Zea mays LOC100216609, Succinate--CoA ligase

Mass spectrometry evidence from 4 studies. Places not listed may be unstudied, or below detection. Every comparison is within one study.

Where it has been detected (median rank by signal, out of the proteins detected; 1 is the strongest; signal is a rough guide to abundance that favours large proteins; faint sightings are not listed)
• root: #220 of 1000 (3 studies, 150 to 440)
• leaf: #320 of 1500 (2 studies, 250 to 390)

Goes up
• low nitrogen (10% N) vs high nitrogen (100% N) [leaves of popcorn inbred line P2 (high nitrogen use efficiency) at V6 stage]: 1.7-fold (n=3)